## Streptomyces coelicolor gpmA (2,3-bisphosphoglycerate-dependent phosphoglycerate mutase)

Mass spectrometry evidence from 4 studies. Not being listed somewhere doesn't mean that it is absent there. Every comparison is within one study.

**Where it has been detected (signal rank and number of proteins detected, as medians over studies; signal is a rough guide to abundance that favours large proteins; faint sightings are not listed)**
cultured cells; no. 180 of 1900 (4 studies, 84 to 450)

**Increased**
strain 2H1I vs wild type [Streptomyces coelicolor colonies grown on SFM agar]: 1.9× (n=3)
strain 9H1A vs wild type [Streptomyces coelicolor colonies grown on SFM agar]: 2.1× (n=3)